**Ubiquinone biosynthesis monooxygenase COQ6, mitochondrial (coq-6), Caenorhabditis elegans [O01884]**

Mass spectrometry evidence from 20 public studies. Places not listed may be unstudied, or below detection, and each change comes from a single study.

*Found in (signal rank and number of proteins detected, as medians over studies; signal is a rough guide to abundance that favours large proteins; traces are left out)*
- L4 larva: no. 1700 of 6000 (1 study)
- larva: no. 1300 of 3300 (1 study)
- whole organism: no. 1600 of 4500 (5 studies, 1600 to 2300)
- whole animal: no. 1700 of 5000 (3 studies, 1200 to 2400)
- dauer larva: no. 1600 of 3100 (1 study)
- intestine: no. 1500 of 2100 (1 study)
- whole body: no. 2300 of 5200 (6 studies, 2000 to 2700)
- young adult: no. 2400 of 5200 (2 studies, 2400 to 2500)

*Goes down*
- day 6 vs day 0, wild type, in insoluble protein aggregates from Caenorhabditis elegans: 1.5× (n=3)
- added Hsp17 vs no added chaperone, in soluble fraction of lysate from non-synchronized hsp-17 deletion Caenorhabditis elegans heated at 37 °C: 1.7× (n=4)
- added Sip1 vs no added chaperone, in soluble fraction of lysate from non-synchronized hsp-17 deletion Caenorhabditis elegans heated at 37 °C: 2.2× (n=4)
- day 5 vs day 1 of adulthood, wild type, in whole adult C. elegans worms: 1.9× (n=4)
- day 15 vs day 1 of adulthood, wild type, in whole adult C. elegans worms: 2× (n=4)

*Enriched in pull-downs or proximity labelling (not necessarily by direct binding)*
- GCN-1 pull-down vs N2 control, in GFP-Trap pull-downs from Caenorhabditis elegans: quantified only in GCN-1 IP (n=3)
- Sip1 pull-down vs pre-immune serum control, at 20 °C, in antiserum co-immunoprecipitations from lysate of mixed-stage Caenorhabditis elegans worms: quantified only in Sip1 20 °C (n=3)

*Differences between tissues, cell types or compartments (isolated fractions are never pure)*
- gonad vs intestine, single-worm tissue, in Caenorhabditis elegans: 5× lower (n=6)
- gonad vs intestine, tissue pooled from five worms, in Caenorhabditis elegans: 3.6× lower (n=4)
- gonad vs intestine, in Caenorhabditis elegans: 3.8× lower (n=3)